EXOSC9 – Exosome component 9, Chlorocebus sabaeus [A0A0D9QUN6]

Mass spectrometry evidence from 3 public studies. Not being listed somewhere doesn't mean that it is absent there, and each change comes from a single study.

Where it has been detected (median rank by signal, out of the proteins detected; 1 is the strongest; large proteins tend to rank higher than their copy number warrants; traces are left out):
Vero E6 cells (Chlorocebus sabaeus with Severe acute respiratory syndrome coronavirus 2)	rank 1800 of 5200 (2 studies, 1300 to 2200)
Vero E6 cells	rank 2200 of 5100 (2 studies, 1600 to 2700)
COS-7 cells	rank 3500 of 7900 (1 study)